CDK3 (Cyclin-dependent kinase 3), Homo sapiens [Q00526]

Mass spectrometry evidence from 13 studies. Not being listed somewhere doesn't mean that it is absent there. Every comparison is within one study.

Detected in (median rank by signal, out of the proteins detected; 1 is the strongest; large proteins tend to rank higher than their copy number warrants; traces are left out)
* decidua | no. 91 of 1900 (1 study)
* testis | no. 970 of 2000 (1 study)
* skin-derived mast cells | no. 1500 of 4100 (1 study)
* SiHa cells | no. 990 of 1400 (1 study)
* sputum | no. 1400 of 2600 (1 study)
* melanoma | no. 2500 of 4800 (1 study)
* pancreatic stroma | no. 3100 of 5300 (1 study)
* SK-MEL-2 cells | no. 3800 of 8000 (1 study)
* medulloblastoma | no. 3900 of 7200 (1 study)
* LM2 cells | no. 4000 of 7400 (1 study)
* Jurkat cells | no. 4200 of 7500 (1 study)
* BLM cells | no. 4800 of 7700 (1 study)
* A431 cells | no. 5200 of 7900 (1 study)

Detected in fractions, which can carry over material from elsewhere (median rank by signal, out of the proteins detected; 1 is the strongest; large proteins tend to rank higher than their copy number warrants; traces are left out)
* ascites, extracellular vesicles | no. 190 of 2900 (1 study)

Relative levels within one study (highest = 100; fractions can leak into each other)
* Jurkat cells 100, BLM cells 73, SK-MEL-2 cells 56, A431 cells 55, down to NCI-H1975 cells 27

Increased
* formalin-fixed paraffin-embedded testis biopsies from men with azoospermia | Sertoli cell only syndrome vs obstructive azoospermia with normal spermatogenesis | 3.7-fold (n=9)

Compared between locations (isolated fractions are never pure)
* Homo sapiens CD4+ T cells | nucleus vs cytosol, resting cells | 3.8-fold lower (n=3)
* Homo sapiens CD4+ T cells | membrane/organelle fraction vs cytosol, resting cells | 3.4-fold lower (n=3)

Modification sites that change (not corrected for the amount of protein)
* Y15 phosphorylation (Q00526): human MM.1S multiple myeloma cells | 18 nM carfilzomib (24 h) vs DMSO | 3.8-fold lower (n=3)